# Equus caballus GDP-mannose 4,6-dehydratase (GMDS)

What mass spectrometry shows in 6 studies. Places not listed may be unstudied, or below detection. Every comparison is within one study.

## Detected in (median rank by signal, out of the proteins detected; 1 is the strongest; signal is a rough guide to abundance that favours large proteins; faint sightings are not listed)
  articular cartilage: #1100 of 3000 (1 study)
  left atrium: #1300 of 3100 (3 studies, 1000 to 2300)
  right atrium: #1700 of 3900 (2 studies, 1100 to 2200)
  endometrium: #1300 of 2000 (1 study)
  common digital extensor tendon: #2000 of 3800 (1 study)
  deep digital flexor tendon: #2100 of 3900 (1 study)
  right ventricle: #2400 of 4600 (1 study)
  superficial digital flexor tendon: #2400 of 4600 (1 study)
  left ventricle: #2100 of 3600 (2 studies, 1300 to 3000)